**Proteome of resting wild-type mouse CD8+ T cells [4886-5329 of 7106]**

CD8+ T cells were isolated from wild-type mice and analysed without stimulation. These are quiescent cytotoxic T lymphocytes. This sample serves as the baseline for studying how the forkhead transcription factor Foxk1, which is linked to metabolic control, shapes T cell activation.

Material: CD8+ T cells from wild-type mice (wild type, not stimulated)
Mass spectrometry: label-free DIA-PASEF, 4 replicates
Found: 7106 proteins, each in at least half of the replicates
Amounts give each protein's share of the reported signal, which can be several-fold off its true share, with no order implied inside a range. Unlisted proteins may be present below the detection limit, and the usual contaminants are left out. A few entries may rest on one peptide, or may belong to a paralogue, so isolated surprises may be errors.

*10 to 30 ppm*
Aar2
Abcb8
Abcd3
Abhd10
Abhd6
Acsf3
Actr6
Adck1
Agap3
Agpat4
Agpat5
Akap11
Aldh1l1
Alg1
Alg11
Als2cl
Amacr
Ambra1
Ankle2
Ankrd28
Ankzf1
Ano10
Ano6
Anxa1
Ap1s3
Aph1a
Arid4b
Arln
Art4
Ascc2
Asxl2
Atg2a
Atp6ap2
Atp6v0c
Aven
B3galt6
Bach2
Bag2
Bcas3
Bloc1s3
Bola3
Borcs6
Brms1
Bst2
C1galt1
Cacfd1
Cars2
Ccdc102a
Ccdc117
Ccdc71
Ccdc90b
Ccdc97
Cd226
Cd44
Cdan1
Cdc37l1
Cdk10
Cdkal1
Cenpo
Cep152
Cfap418
Chmp7
Chuk
Ciao2a
Ciao3
Cinp
Ckap4
Ckm
Clasp1
Clcn3
Cmtm6
Coa5
Cog6
Comt
Coq3
Coro2a
Cox16
Crbn
Crebrf
Crtc1
Cry1
Csnk1g2
Csnk1g3
Ctsh
Cyp51a1
Dctpp1
Ddx28
Ddx60
Dgat1
Dicer1
Dipk1a
Dlg1
Dlg3
Dmac2
Dnajc15
Drosha
Dusp12
Dusp28
Dxo
E4f1
Ehhadh
Ehmt2
Eif4e3
Elovl1
Epc1
Epc2
Ergic2
Esco1
Etnk1
Etv3
Etv6
Ext2
Fadd
Fam169b
Fam177a1
Fam234a
Fam53b
Fbxo4
Fbxw2
Fig4
Foxj3
Foxo3
Fra10ac1
Galnt6
Gatb
Gcc2
Gcsh
Gemin6
Gga3
Gid8
Gm20671
Gm7879
Gng12
Golga4
Gon4l
Gpn1
H2-Eb1
Hax1
Hbs1l
Hdac8
Heatr6
Hells
Helz
Hif1an
Hlcs
Hook1
Hopx
Hps5
Hps6
Ifih1
Ifit2
Ifrd2
Ikzf2
Il17ra
Inip
Inpp4a
Irak1
Itgb1
Jmjd1c
Jund
Kansl2
Kat2a
Kbtbd4
Kctd10
Kctd18
Kdm6a
Kif13b
Kifbp
Klhl25
Klhl36
Klhl9
Kmt5c
Krt7
L3mbtl2
Lancl2
Lgals8
Lig1
Llgl1
Lrrc41
Lrrc57
Lrrc8a
Lrrfip2
Lyset
Man1a2
Map1lc3b
Map3k5
Map3k7
Mapk6
Mapkapk3
Mark3
Mars2
Mbtd1
Mcpt4
Mef2a
Mettl17
Mettl18
Mfn2
Mga
Mgat2
Micu2
Mid1
Mindy2
Mink1
Mknk1
Mlf2
Morc2a
Mplkip
Mpv17
Mroh1
Mrpl10
Mrpl35
Mrps33
Mrtfa
Msl2
Msrb2
mt-Nd2
Mtg1
Mtif3
Mtm1
Mtrf1l
Mybpc2
N4bp2
Naaa
Nabp1
Nagpa
Nckap5l
Nde1
Ndrg1
Ndrg2
Ndufaf6
Nefh
Nemp2
Nfkbie
Nfx1
Nkapd1
Nsun4
Nucb2
Nupl2
Oas1a
Obscn
Ogfod1
Orc2
Ormdl1
Osbpl2
Osbpl7
P2rx7
Pakap
Parp4
Pbx2
Pbxip1
Pcyt1a
Pdcd2
Pdcd7
Pdcl
Pde4d
Pdrg1
Pdxdc1
Pdzd8
Peak1
Pelo
Pex3
Pfkfb2
Pfn2
Pgs1
Phf12
Phf20l1
Pi4kb
Pigu
Pik3c2a
Pik3cg
Pikfyve
Pkn2
Pms1
Polg
Polm
Polr2d
Polr3d
Polr3k
Ppfia1
Ppm1d
Ppp1r2
Ppp2r3c
Ppp3r1
Prag1
Prf1
Prim1
Prim2
Prkci
Prmt6
Prrc1
Prxl2a
Prxl2b
Ptp4a1
Ptpra
UPF0488 protein C8orf33 homolog (Q3U6N9)
Transmembrane protein C16orf54 homolog (Q8C708)
Ashwin (Q922M7)
Qpctl
Qrsl1
R3hcc1l
Rab43
Rad17
Raf1
Ralb
Rap1gap2
Rapgef4
Rasa1
Rbbp9
Rbfa
Rc3h1
Relb
Resf1
Rictor
Rimoc1
Rinl
Rint1
Rnf115
Rnf14
Rnf170
Rnf220
Romo1
Rprd1a
Rrad
Saal1
Selenoi
Selenok
Sema4b
Septin14
Setdb2
Sft2d3
Siah1b
Skap2
Sla2
Slc11a2
Slc25a13
Slc2a3
Slc30a6
Slc35a1
Slc35c1
Slc35g1
Slc7a6os
Slfn8
Smad1
Smarcad1
Smarcal1
Smg6
Smim26
Smug1
Smyd3
Sntb1
Snx9
Sord
Sos1
Spast
Spata13
Spata6
Spg21
Sphk2
Spryd7
Srek1ip1
Srfbp1
Ssna1
Stard7
Stau1
Swi5
Tab2
Tada3
Taf1c
Taf3
Tarbp1
Tbc1d22a
Tbc1d9b
Tbck
Tcf20
Tgs1
Tha1
Thnsl1
Timm17a
Timm21
Tinf2
Tlk1
Tmem126a
Tmem208
Tmem222
Tmem230
Tmem63a
Tmem87a
Tnfaip3
Tnks1bp1
Tom1l2
Tpcn1
Trabd
Traf3
Trafd1
Trappc14
Trappc2
Trim32
Tspyl1
Ttc14
Ttc33
Ttc7a
Tulp3
Txlng
Txndc9
Tyk2
Tyw5
Ube2o
Unkl
Upf3b
Usp28
Usp38
Vkorc1l1
Vma21
Vps53
Wdr24
Wdr45
Wdr59
Xrcc4
Ythdc2
Zbtb2
Zc3h12d
Zc3h3
Zc3h7b
Zdhhc13
Zfc3h1
Zfp36l1
Zfp36l2
Zfp652
Zfp747
Zfp809
Zfp91
Zfpl1
Zftraf1
Znf280c
Znf32
Znf48
Znf511
Znf574
Znf668
Znf687
Znf771
Znhit6
Zrsr2
Zyg11b